# rpsB Small ribosomal subunit protein uS2, Clostridioides difficile

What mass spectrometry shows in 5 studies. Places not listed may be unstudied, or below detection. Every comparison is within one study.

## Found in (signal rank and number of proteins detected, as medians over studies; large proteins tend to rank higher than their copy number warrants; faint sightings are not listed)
cultured cells (Clostridioides difficile with Agathobacter rectalis)  #19 of 1700 (1 study)
cultured cells  #59 of 1600 (3 studies, 18 to 73)
spores  #180 of 1100 (1 study)

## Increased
Clostridioides difficile ATCC 9689 cells grown in RCM medium in a transwell bottom chamber | co-culture with Bifidobacterium longum (separated by transwell membrane, 10 h) vs monoculture | 1.7x (n=4)